# Northern elephant seal plasma 30 minutes after insulin infusion in early fasting

Northern elephant seals early in a prolonged fast were infused with insulin, and blood plasma was sampled over the following two hours. Here plasma 30 minutes after the infusion is compared with the pre-infusion sample. Insulin normally suppresses fat breakdown in adipose tissue and ketone body production in the liver.

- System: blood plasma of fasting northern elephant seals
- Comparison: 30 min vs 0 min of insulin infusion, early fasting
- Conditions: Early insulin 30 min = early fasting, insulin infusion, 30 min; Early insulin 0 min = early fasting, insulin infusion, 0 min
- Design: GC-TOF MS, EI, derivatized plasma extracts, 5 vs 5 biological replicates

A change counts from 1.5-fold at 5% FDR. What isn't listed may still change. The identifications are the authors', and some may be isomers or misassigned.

Of 141 compounds tested, none was higher and 8 lower in “Early insulin 30 min” than in “Early insulin 0 min”.

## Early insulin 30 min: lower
- Elaidic acid or Oleic acid — 4.2-fold
- 3-Hydroxybutyric acid — 2.8-fold
- Myristic acid — 2.6-fold
- Isoheptadecanoic acid — 2.2-fold
- Linoleic acid — 2.1-fold
- Heptadecanoic acid — 2.1-fold
- MG 16:0 — 1.8-fold
- Palmitic acid — 1.8-fold

The decreases are almost entirely free fatty acids (oleic or elaidic, myristic, palmitic, heptadecanoic and linoleic acids), together with the ketone body 3-hydroxybutyric acid and a monoacylglycerol. This is the expected antilipolytic and antiketogenic action of insulin.